PTGS1 (prostaglandin-endoperoxide synthase 1 (prostaglandin G/H synthase and cyclooxygenase)), Sus scrofa

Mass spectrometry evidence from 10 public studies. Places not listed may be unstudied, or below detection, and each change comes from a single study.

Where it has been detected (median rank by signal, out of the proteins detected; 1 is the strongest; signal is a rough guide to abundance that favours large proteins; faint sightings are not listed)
- lung lower lobe; no. 950 of 3200 (1 study)
- lung; no. 1200 of 4600 (1 study)
- lung; no. 1200 of 4200 (2 studies, 940 to 1400)
- lung upper lobe; no. 1000 of 2900 (1 study)
- anterior pituitary cells; no. 1600 of 6400 (1 study)
- right atrium; no. 1900 of 5200 (1 study)
- left atrium; no. 2200 of 5200 (1 study)
- right ventricle; no. 2700 of 5000 (1 study)
- left ventricle; no. 2700 of 5000 (1 study)
- longissimus dorsi muscle; no. 2900 of 5100 (1 study)
- liver; no. 3400 of 5600 (1 study)
- pancreas; no. 3600 of 6500 (2 studies, 2900 to 4300)